Title: WAKL9 (Wall-associated receptor kinase-like 9) in Arabidopsis thaliana

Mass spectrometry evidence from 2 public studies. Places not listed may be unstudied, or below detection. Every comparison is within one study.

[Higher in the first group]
• pNHP1 line vs wild type — leaves of 28-day-old Arabidopsis thaliana plants — 2.7× (n=3)
• pNHP2 line vs wild type — leaves of 28-day-old Arabidopsis thaliana plants — 3.1× (n=3)

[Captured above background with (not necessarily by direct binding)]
• YFP-RH3 pull-down vs untransformed control, Pst DC3000 (HopZ1a) inoculated — anti-GFP pull-downs from leaves of adult Arabidopsis thaliana plants inoculated with Pseudomonas syringae pv. tomato DC3000 (HopZ1a) — quantified only in RH3 HopZ1a (n=3)